== CPSF2 (Cleavage and polyadenylation specificity factor subunit 2) in Sus scrofa ==

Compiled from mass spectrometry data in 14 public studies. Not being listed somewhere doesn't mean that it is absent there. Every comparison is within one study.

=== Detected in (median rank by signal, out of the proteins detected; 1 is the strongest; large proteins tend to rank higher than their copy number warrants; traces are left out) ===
- granulosa cells — no. 1600 of 3700 (2 studies, 1200 to 2000)
- peripheral blood mononuclear cells — no. 1500 of 2800 (1 study)
- pancreatic ductal organoids — no. 2600 of 8300 (1 study)
- endometrium — no. 2200 of 5100 (1 study)
- pancreas — no. 2800 of 6500 (2 studies, 2100 to 3600)
- anterior pituitary cells — no. 3000 of 6400 (1 study)
- lung — no. 2900 of 4600 (1 study)
- liver — no. 3300 of 5600 (1 study)
- right ventricle — no. 3400 of 5000 (1 study)
- lung — no. 3800 of 6100 (1 study)
- longissimus dorsi muscle — no. 3500 of 5100 (1 study)
- left atrium — no. 3600 of 5200 (1 study)
- pituitary gland — no. 4300 of 6400 (1 study)